## cell wall-plasma membrane linker protein (At3g22120) in Arabidopsis thaliana

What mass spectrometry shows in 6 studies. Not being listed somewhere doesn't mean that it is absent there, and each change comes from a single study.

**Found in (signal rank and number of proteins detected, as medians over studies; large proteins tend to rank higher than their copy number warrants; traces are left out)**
- leaf	no. 1900 of 2800 (1 study)

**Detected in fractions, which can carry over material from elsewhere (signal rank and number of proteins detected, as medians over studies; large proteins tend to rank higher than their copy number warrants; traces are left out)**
- rosette, apoplast	no. 160 of 820 (1 study)

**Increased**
- cold (5 °C, 7 days) at low light vs 20 °C at standard light, both with dexamethasone — leaves of hydroponically grown Arabidopsis thaliana plants carrying dexamethasone-inducible HvCKX2 (DEX:CKX) — 3.1×
- cold acclimation vs non-acclimated — apoplastic cell wall-associated proteins extracted with CaCl2 from rosettes of Arabidopsis thaliana accession Col-0 — 2.9× (n=4)
- carbon starvation vs control with carbon — Arabidopsis thaliana Col-0 plants — 1.7× (n=4)

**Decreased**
- nitrogen starvation vs control with nitrogen — Arabidopsis thaliana Col-0 plants — 17× (n=4)
- nitrogen starvation vs control with nitrogen, in atg5 knockout — Arabidopsis thaliana plants — 58× (n=4)
- nitrogen starvation vs control with nitrogen, in atg7 knockout — Arabidopsis thaliana plants — 55× (n=4)
- nitrogen starvation vs control with nitrogen, in atg8 nine-gene mutant — Arabidopsis thaliana plants — 22× (n=4)

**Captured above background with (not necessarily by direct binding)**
- AtGRP7 RNA bait pull-down vs empty beads — AtGRP7 RNA-bait pull-downs from nuclear protein extract of Arabidopsis thaliana seedlings vs empty-bead pull-downs from nuclear protein extract of Arabidopsis thaliana seedlings — 3.2× (n=4)
- pri-miR159a stem-loop RNA pull-down vs empty beads — streptavidin bead pull-downs of nucleoplasmic extracts from aerial parts of 14-day-old Arabidopsis thaliana Col-0 plants — 2.7× (n=4)